Title: APPL2, Adaptor protein, phosphotyrosine interacting with PH domain and leucine zipper 2, Bos taurus [Q1RMW4]

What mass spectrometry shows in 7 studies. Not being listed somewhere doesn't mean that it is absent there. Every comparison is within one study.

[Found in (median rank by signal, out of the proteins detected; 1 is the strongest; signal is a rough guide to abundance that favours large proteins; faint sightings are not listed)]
arcuate nucleus  #960 of 4300 (1 study)
kidney  #1600 of 5200 (1 study)
submandibular gland  #1700 of 3100 (1 study)
testis  #2200 of 4400 (1 study)
anterior pituitary  #2100 of 3800 (1 study)

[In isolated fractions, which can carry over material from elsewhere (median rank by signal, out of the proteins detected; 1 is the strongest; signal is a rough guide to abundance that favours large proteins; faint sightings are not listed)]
seminal plasma, extracellular vesicles  #250 of 1800 (1 study)
endometrium, decellularized extracellular matrix  #460 of 1900 (1 study)
oviduct, decellularized extracellular matrix  #600 of 2500 (1 study)
ovarian cortex, decellularized extracellular matrix  #550 of 1900 (1 study)
ovarian medulla, decellularized extracellular matrix  #640 of 2200 (1 study)